# 3'-Sialyllactose

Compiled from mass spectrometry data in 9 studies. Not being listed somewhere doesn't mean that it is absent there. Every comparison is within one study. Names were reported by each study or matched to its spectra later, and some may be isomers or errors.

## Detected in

urine (Homo sapiens) [4 studies]
jejunum lumen (Homo sapiens) [1 study]
A549 cells (Homo sapiens) [1 study]
A549 cells (Homo sapiens with Rickettsia parkeri) [1 study]
cecal contents (Mus musculus) [1 study]
cecal contents (Mus musculus with Clostridioides difficile) [1 study]
kidney cortex (Mus musculus) [1 study]
liver (Mus musculus) [1 study]

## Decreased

cecal content of cefoperazone-treated adult C57BL/6 mice; 30 h after C. difficile challenge vs before challenge: 4.5x (n=7)